== ugd – UDP-glucose 6-dehydrogenase, Escherichia coli ==

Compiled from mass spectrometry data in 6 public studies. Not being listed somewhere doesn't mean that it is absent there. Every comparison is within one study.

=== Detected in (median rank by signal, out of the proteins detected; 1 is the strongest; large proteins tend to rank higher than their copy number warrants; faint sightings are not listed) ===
- cultured cells (Escherichia coli with Piromyces finnis): no. 350 of 1600 (1 study)
- biofilm: no. 1400 of 2400 (1 study)
- biofilm (Proteus mirabilis with Escherichia coli): no. 3100 of 5300 (1 study)

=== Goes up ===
- TMN vs water control — biofilms of Escherichia coli strain Ec775 — 2.1x (n=4)
- TMN vs water control — biofilms of Escherichia coli strain Ec723 — 3.4x (n=4)
- TMN vs water control — biofilms of Escherichia coli variant TMN_2 derived from strain Ec723 — 2.6x (n=4)
- hfq deletion vs wild type — Escherichia coli K-12 MG1655 cells grown in Gutnick minimal medium and nitrogen-starved for 24 h — 4x (n=3)
- Resc4 expression vs natural metC expression — soluble fraction of E. coli delta metC cells grown in minimal medium to stationary phase — quantified only in Resc4 soluble (n=3)

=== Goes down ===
- sdsR deletion vs wild type — Escherichia coli K-12 MG1655 cells grown in Gutnick minimal medium and nitrogen-starved for 24 h — 1.3x (n=3)
- 0.05 mM IPTG vs no IPTG, phaB plasmid — engineered E. coli strain MX203 cultures — 2.2x (n=3)
- 0.5 mM IPTG vs no IPTG, phaB plasmid — engineered E. coli strain MX203 cultures — 7.8x (n=3)